**Sus scrofa Glutathione S-transferase (A0A287ADR1)**

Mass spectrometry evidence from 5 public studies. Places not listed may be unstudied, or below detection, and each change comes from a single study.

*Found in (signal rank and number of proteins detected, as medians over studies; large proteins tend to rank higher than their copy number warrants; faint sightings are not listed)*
- endometrium | no. 690 of 5100 (1 study)
- pancreas | no. 780 of 6000 (1 study)
- fermented sausage (Sus scrofa with Lactococcus lactis) | no. 830 of 1900 (1 study)
- liver | no. 1300 of 1900 (1 study)

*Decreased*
- skeletal muscle (tibialis cranialis) of 3.5-month-old pigs | Duchenne muscular dystrophy model (DMD exon 52 deletion) vs wild type | 1.5× (n=3)